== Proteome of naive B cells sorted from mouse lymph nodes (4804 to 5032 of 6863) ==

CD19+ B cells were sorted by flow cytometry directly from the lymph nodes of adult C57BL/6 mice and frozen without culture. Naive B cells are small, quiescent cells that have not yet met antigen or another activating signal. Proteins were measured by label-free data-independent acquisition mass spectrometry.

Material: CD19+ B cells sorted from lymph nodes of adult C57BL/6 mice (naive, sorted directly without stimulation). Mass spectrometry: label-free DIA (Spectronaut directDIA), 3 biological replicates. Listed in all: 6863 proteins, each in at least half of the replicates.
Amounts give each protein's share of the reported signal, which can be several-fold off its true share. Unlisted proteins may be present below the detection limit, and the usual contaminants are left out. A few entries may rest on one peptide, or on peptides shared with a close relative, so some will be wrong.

4804. Rbms1, RNA-binding motif, single-stranded-interacting protein 1	5 ppm
4805. Crbn, Protein cereblon	5 ppm
4806. Nudt18, 8-oxo-dGDP phosphatase NUDT18	5 ppm
4807. Inf2, Inverted formin-2	5 ppm
4808. Cyp51a1, Lanosterol 14-alpha demethylase	5 ppm
4809. Tgfbrap1, Transforming growth factor-beta receptor-associated protein 1	5 ppm
4810. Rdh13, Retinol dehydrogenase 13	5 ppm
4811. Stim2, Stromal interaction molecule 2	5 ppm
4812. Rcc1l, RCC1-like G exchanging factor-like protein	5 ppm
4813. Gpsm1, G-protein-signaling modulator 1	5 ppm
4814. Pon3, Serum paraoxonase/lactonase 3	5 ppm
4815. Emc10, ER membrane protein complex subunit 10	5 ppm
4816. Zc3h12d, Probable ribonuclease ZC3H12D	5 ppm
4817. Sidt2, SID1 transmembrane family member 2	4.9 ppm
4818. Nbeal2, Neurobeachin-like protein 2	4.9 ppm
4819. Gpalpp1, GPALPP motifs-containing protein 1	4.9 ppm
4820. Chid1, Chitinase domain-containing protein 1	4.9 ppm
4821. Bcor, BCL-6 corepressor	4.9 ppm
4822. Foxred1, FAD-dependent oxidoreductase domain-containing protein 1	4.9 ppm
4823. Rbmx2, RNA-binding motif protein, X-linked 2	4.9 ppm
4824. Txn2, Thioredoxin, mitochondrial	4.9 ppm
4825. Padi2, Protein-arginine deiminase type-2	4.9 ppm
4826. Stx18, Syntaxin-18	4.9 ppm
4827. Srpk3, SRSF protein kinase 3	4.9 ppm
4828. Apob, Apolipoprotein B-100	4.9 ppm
4829. Q9CQ90, Uncharacterized protein C9orf85 homolog	4.9 ppm
4830. Znf346, Zinc finger protein 346	4.9 ppm
4831. Krtcap2, Dolichyl-diphosphooligosaccharide--protein glycosyltransferase subunit KCP2	4.9 ppm
4832. Ing5, Inhibitor of growth protein 5	4.9 ppm
4833. Hps6, BLOC-2 complex member HPS6	4.9 ppm
4834. Adcy7, Adenylate cyclase type 7	4.9 ppm
4835. Aar2, Protein AAR2 homolog	4.9 ppm
4836. Tomm22, Mitochondrial import receptor subunit TOM22 homolog	4.9 ppm
4837. H6pd, GDH/6PGL endoplasmic bifunctional protein	4.9 ppm
4838. Fbxo28, F-box only protein 28	4.9 ppm
4839. Zfand2b, AN1-type zinc finger protein 2B	4.9 ppm
4840. Pik3c2a, Phosphatidylinositol 4-phosphate 3-kinase C2 domain-containing subunit alpha	4.9 ppm
4841. Ndufb1, NADH dehydrogenase [ubiquinone] 1 beta subcomplex subunit 1	4.9 ppm
4842. Smyd3, Histone-lysine N-methyltransferase SMYD3	4.9 ppm
4843. Bend5, BEN domain-containing protein 5	4.8 ppm
4844. Pbx2, Pre-B-cell leukemia transcription factor 2	4.8 ppm
4845. Zfand1, AN1-type zinc finger protein 1	4.8 ppm
4846. Siglec1, Sialoadhesin	4.8 ppm
4847. Cep63, Centrosomal protein of 63 kDa	4.8 ppm
4848. Gramd4, GRAM domain-containing protein 4	4.8 ppm
4849. Fam104a, A2A6Family with sequence similarity 104, member A	4.8 ppm
4850. Ube2f, NEDD8-conjugating enzyme UBE2F	4.8 ppm
4851. Abcb8, Mitochondrial potassium channel ATP-binding subunit	4.8 ppm
4852. Tmem165, Putative divalent cation/proton antiporter TMEM165	4.8 ppm
4853. Cox7a2l, Cytochrome c oxidase subunit 7A2-like, mitochondrial	4.8 ppm
4854. Riok3, Serine/threonine-protein kinase RIO3	4.8 ppm
4855. Kiaa2013, Uncharacterized protein KIAA2013	4.8 ppm
4856. Cdyl2, Chromodomain Y-like protein 2	4.8 ppm
4857. Usp11, Ubiquitin carboxyl-terminal hydrolase 11	4.8 ppm
4858. Txlng, Gamma-taxilin	4.8 ppm
4859. Pklr, Pyruvate kinase PKLR	4.8 ppm
4860. Mterf2, Transcription termination factor 2, mitochondrial	4.8 ppm
4861. Dnm3, Dynamin-3	4.8 ppm
4862. Rb1, Retinoblastoma-associated protein	4.8 ppm
4863. Micu2, Calcium uptake protein 2, mitochondrial	4.8 ppm
4864. Pex16, Peroxisomal membrane protein PEX16	4.8 ppm
4865. Nabp2, SOSS complex subunit B1	4.8 ppm
4866. Ambra1, Activating molecule in BECN1-regulated autophagy protein 1	4.8 ppm
4867. Stambpl1, AMSH-like protease	4.8 ppm
4868. Lman2l, VIP36-like protein	4.8 ppm
4869. Alkbh3, Alpha-ketoglutarate-dependent dioxygenase alkB homolog 3	4.7 ppm
4870. Jmjd6, Bifunctional arginine demethylase and lysyl-hydroxylase JMJD6	4.7 ppm
4871. Papolg, Poly(A) polymerase gamma	4.7 ppm
4872. Nfx1, Transcriptional repressor NF-X1	4.7 ppm
4873. Ctdsp1, Carboxy-terminal domain RNA polymerase II polypeptide A small phosphatase 1	4.7 ppm
4874. Wdr41, WD repeat-containing protein 41	4.7 ppm
4875. Mt-Cyb, Cytochrome b	4.7 ppm
4876. Mki67, Proliferation marker protein Ki-67	4.7 ppm
4877. Tlk1, Serine/threonine-protein kinase tousled-like 1	4.7 ppm
4878. Rad54l2, Helicase ARIP4	4.7 ppm
4879. Ppp1r14b, Protein phosphatase 1 regulatory subunit 14B	4.7 ppm
4880. Cdk4, Cyclin-dependent kinase 4	4.7 ppm
4881. Scd1, Acyl-CoA desaturase 1	4.7 ppm
4882. Ccsap, Centriole, cilia and spindle-associated protein	4.7 ppm
4883. Ccny, Cyclin-Y	4.7 ppm
4884. Ofd1, Centriole and centriolar satellite protein OFD1	4.7 ppm
4885. Bsdc1, BSD domain-containing protein 1	4.7 ppm
4886. Plg, Plasminogen	4.7 ppm
4887. Atp9b, Probable phospholipid-transporting ATPase IIB	4.7 ppm
4888. Usp36, Ubiquitin carboxyl-terminal hydrolase 36	4.6 ppm
4889. Pex5, Peroxisomal targeting signal 1 receptor	4.6 ppm
4890. Rnaseh1, Ribonuclease H1	4.6 ppm
4891. Aff3, AF4/FMR2 family member 3	4.6 ppm
4892. Prkd3, Serine/threonine-protein kinase D3	4.6 ppm
4893. Tox3, TOX high mobility group box family member 3	4.6 ppm
4894. Trim26, Tripartite motif-containing protein 26	4.6 ppm
4895. Timm22, Mitochondrial import inner membrane translocase subunit Tim22	4.6 ppm
4896. Fabp5, Fatty acid-binding protein 5	4.6 ppm
4897. Ell3, RNA polymerase II elongation factor ELL3	4.6 ppm
4898. Bckdk, Branched-chain alpha-ketoacid dehydrogenase kinase	4.6 ppm
4899. Atxn2, Ataxin-2	4.6 ppm
4900. Ifrd2, Interferon-related developmental regulator 2	4.6 ppm
4901. Polr2f, DNA-directed RNA polymerases I, II, and III subunit RPABC2	4.6 ppm
4902. Cacul1, CDK2-associated and cullin domain-containing protein 1	4.6 ppm
4903. Vps37a, Vacuolar protein sorting-associated protein 37A	4.6 ppm
4904. Kifbp, KIF-binding protein	4.6 ppm
4905. Pc, Pyruvate carboxylase, mitochondrial	4.6 ppm
4906. Tmt1a, A0A2R8Methyltransferase like 7A1	4.6 ppm
4907. Afg2b, ATPase family gene 2 protein homolog B	4.6 ppm
4908. Wdr83, WD repeat domain-containing protein 83	4.6 ppm
4909. Scaf1, Splicing factor, arginine/serine-rich 19	4.6 ppm
4910. Dpy19l1, Protein C-mannosyl-transferase DPY19L1	4.6 ppm
4911. Znf598, E3 ubiquitin-protein ligase ZNF598	4.6 ppm
4912. Elp4, Elongator complex protein 4	4.6 ppm
4913. Rab29, Ras-related protein Rab-7L1	4.6 ppm
4914. Fam3a, Protein FAM3A	4.6 ppm
4915. Ccdc71l, E9Q4Coiled-coil domain containing 71 like	4.6 ppm
4916. Chmp6, Charged multivesicular body protein 6	4.6 ppm
4917. Mgst3, Glutathione S-transferase 3, mitochondrial	4.6 ppm
4918. Znf385a, Zinc finger protein 385A	4.5 ppm
4919. Pcp4, Calmodulin regulator protein PCP4	4.5 ppm
4920. Lss, Lanosterol synthase	4.5 ppm
4921. Ankrd28, Serine/threonine-protein phosphatase 6 regulatory ankyrin repeat subunit A	4.5 ppm
4922. Caap1, Caspase activity and apoptosis inhibitor 1	4.5 ppm
4923. Ppp3cc, Serine/threonine-protein phosphatase 2B catalytic subunit gamma isoform	4.5 ppm
4924. Mlf2, Myeloid leukemia factor 2	4.5 ppm
4925. Cyb561d2, Transmembrane reductase CYB561D2	4.5 ppm
4926. Nptn, Neuroplastin	4.5 ppm
4927. Mrtfa, Myocardin-related transcription factor A	4.5 ppm
4928. Fndc3a, Fibronectin type-III domain-containing protein 3A	4.5 ppm
4929. Tada1, Transcriptional adapter 1	4.5 ppm
4930. Timmdc1, Complex I assembly factor TIMMDC1, mitochondrial	4.5 ppm
4931. Lrrc41, Leucine-rich repeat-containing protein 41	4.5 ppm
4932. Znf280c, Zinc finger protein 280C	4.5 ppm
4933. Fbxw11, F-box/WD repeat-containing protein 11	4.5 ppm
4934. Znf263, Zinc finger protein 263	4.5 ppm
4935. Gps2, G protein pathway suppressor 2	4.5 ppm
4936. Etv3, ETS translocation variant 3	4.5 ppm
4937. Scamp4, Secretory carrier-associated membrane protein 4	4.5 ppm
4938. Enpp1, Ectonucleotide pyrophosphatase/phosphodiesterase family member 1	4.5 ppm
4939. Scd2, Stearoyl-CoA desaturase 2	4.5 ppm
4940. Ap4m1, AP-4 complex subunit mu-1	4.5 ppm
4941. Vps13d, B1Vacuolar protein sorting 13D	4.5 ppm
4942. Nadk, NAD kinase	4.5 ppm
4943. Sgf29, SAGA-associated factor 29	4.5 ppm
4944. Gclm, Glutamate--cysteine ligase regulatory subunit	4.4 ppm
4945. Pop4, Ribonuclease P protein subunit p29	4.4 ppm
4946. Map1lc3b, Microtubule-associated protein 1 light chain 3 beta	4.4 ppm
4947. Ino80e, D3Z3INO80 complex subunit E	4.4 ppm
4948. Ankrd10, Ankyrin repeat domain-containing protein 10	4.4 ppm
4949. Yipf4, Protein YIPF4	4.4 ppm
4950. Sgk3, Serine/threonine-protein kinase Sgk3	4.4 ppm
4951. Ttc9c, Tetratricopeptide repeat protein 9C	4.4 ppm
4952. Phf20l1, PHD finger protein 20-like protein 1	4.4 ppm
4953. Ifrd1, Interferon-related developmental regulator 1	4.4 ppm
4954. Ap1s2, AP-1 complex subunit sigma-2	4.4 ppm
4955. Q3UE31, Uncharacterized protein KIAA0930 homolog	4.4 ppm
4956. Rab3d, Ras-related protein Rab-3D	4.4 ppm
4957. Rreb1, Ras-responsive element-binding protein 1	4.4 ppm
4958. Igkv9-120, Immunoglobulin kappa chain variable 9-120	4.4 ppm
4959. Pcmtd1, Protein-L-isoaspartate O-methyltransferase domain-containing protein 1	4.4 ppm
4960. Zbtb33, Transcriptional regulator Kaiso	4.4 ppm
4961. Dhrs11, Dehydrogenase/reductase SDR family member 11	4.4 ppm
4962. Tmed4, Transmembrane emp24 domain-containing protein 4	4.4 ppm
4963. Rab2b, Ras-related protein Rab-2B	4.4 ppm
4964. Dnaja4, DnaJ homolog subfamily A member 4	4.4 ppm
4965. Cdc27, Cell division cycle protein 27 homolog	4.3 ppm
4966. Man1b1, Endoplasmic reticulum mannosyl-oligosaccharide 1,2-alpha-mannosidase	4.3 ppm
4967. Ap5m1, AP-5 complex subunit mu-1	4.3 ppm
4968. Pkp1, Plakophilin-1	4.3 ppm
4969. Kbtbd4, Kelch repeat and BTB domain-containing protein 4	4.3 ppm
4970. C2cd2, C2 domain-containing protein 2	4.3 ppm
4971. Erg28, Ergosterol biosynthetic protein 28 homolog	4.3 ppm
4972. Cdk19, Cyclin-dependent kinase 19	4.3 ppm
4973. Ogfod1, Prolyl 3-hydroxylase OGFOD1	4.3 ppm
4974. P01636, Ig kappa chain V-V region MOPC 149	4.3 ppm
4975. Znf668, Zinc finger protein 668	4.3 ppm
4976. Mrpl43, Large ribosomal subunit protein mL43	4.3 ppm
4977. Cryzl2, Quinone oxidoreductase-like protein 2	4.3 ppm
4978. Dnmt3a, DNA (cytosine-5)-methyltransferase 3A	4.3 ppm
4979. Taok2, Serine/threonine-protein kinase TAO2	4.3 ppm
4980. Pex11b, Peroxisomal membrane protein 11B	4.3 ppm
4981. Kdm4a, Lysine-specific demethylase 4A	4.3 ppm
4982. Scimp, SLP adapter and CSK-interacting membrane protein	4.3 ppm
4983. Mrps17, Small ribosomal subunit protein uS17m	4.3 ppm
4984. Carhsp1, Calcium-regulated heat stable protein 1	4.3 ppm
4985. Pfn3, Profilin-3	4.3 ppm
4986. Nfic, Nuclear factor 1 C-type	4.2 ppm
4987. Prkar2a, cAMP-dependent protein kinase type II-alpha regulatory subunit	4.2 ppm
4988. Vps26b, Vacuolar protein sorting-associated protein 26B	4.2 ppm
4989. Opa3, Optic atrophy 3 protein homolog	4.2 ppm
4990. Ltv1, Protein LTV1 homolog	4.2 ppm
4991. Abcc1, Multidrug resistance-associated protein 1	4.2 ppm
4992. Aptx, Aprataxin	4.2 ppm
4993. Lonp2, Lon protease homolog 2, peroxisomal	4.2 ppm
4994. Rmnd5a, E3 ubiquitin-protein ligase RMND5A	4.2 ppm
4995. Accs, 1-aminocyclopropane-1-carboxylate synthase-like protein 1	4.2 ppm
4996. Zswim8, Zinc finger SWIM domain-containing protein 8	4.2 ppm
4997. Arid3b, AT-rich interactive domain-containing protein 3B	4.2 ppm
4998. Gpn3, GPN-loop GTPase 3	4.2 ppm
4999. Sumf2, Inactive C-alpha-formylglycine-generating enzyme 2	4.2 ppm
5000. Micos10, MICOS complex subunit Mic10	4.2 ppm
5001. Mast3, Microtubule-associated serine/threonine-protein kinase 3	4.2 ppm
5002. Mpc1, Mitochondrial pyruvate carrier 1	4.2 ppm
5003. Slc9a6, Sodium/hydrogen exchanger 6	4.2 ppm
5004. Lsm5, U6 snRNA-associated Sm-like protein LSm5	4.2 ppm
5005. Ndufaf5, Arginine-hydroxylase NDUFAF5, mitochondrial	4.2 ppm
5006. Fundc2, FUN14 domain-containing protein 2	4.2 ppm
5007. Mrfap1, MORF4 family-associated protein 1	4.2 ppm
5008. Ndufaf1, Complex I intermediate-associated protein 30, mitochondrial	4.2 ppm
5009. Topbp1, DNA topoisomerase 2-binding protein 1	4.2 ppm
5010. Atpaf1, ATP synthase mitochondrial F1 complex assembly factor 1	4.2 ppm
5011. Dctn6, Dynactin subunit 6	4.2 ppm
5012. Polm, DNA-directed DNA/RNA polymerase mu	4.2 ppm
5013. Znf608, Zinc finger protein 608	4.2 ppm
5014. Tmc6, Transmembrane channel-like protein 6	4.1 ppm
5015. C1galt1, Glycoprotein-N-acetylgalactosamine 3-beta-galactosyltransferase 1	4.1 ppm
5016. Lmtk2, Serine/threonine-protein kinase LMTK2	4.1 ppm
5017. Traf3ip2, E3 ubiquitin ligase TRAF3IP2	4.1 ppm
5018. Col1a1, Collagen alpha-1(I) chain	4.1 ppm
5019. Actr6, Actin-related protein 6	4.1 ppm
5020. Aldh7a1, Alpha-aminoadipic semialdehyde dehydrogenase	4.1 ppm
5021. Znf431, Zinc finger protein 431	4.1 ppm
5022. Uri1, Unconventional prefoldin RPB5 interactor	4.1 ppm
5023. Gba1, Lysosomal acid glucosylceramidase	4.1 ppm
5024. Gpr183, G-protein coupled receptor 183	4.1 ppm
5025. Ube2r2, Ubiquitin-conjugating enzyme E2 R2	4.1 ppm
5026. Ltb, Lymphotoxin-beta	4.1 ppm
5027. Ell, RNA polymerase II elongation factor ELL	4.1 ppm
5028. Fntb, Protein farnesyltransferase subunit beta	4.1 ppm
5029. Pnpla6, Patatin-like phospholipase domain-containing protein 6	4.1 ppm
5030. Mllt6, B1Myeloid/lymphoid or mixed-lineage leukemia	4.1 ppm
5031. Cd1d1, Antigen-presenting glycoprotein CD1d1	4.1 ppm
5032. Coil, Coilin	4.1 ppm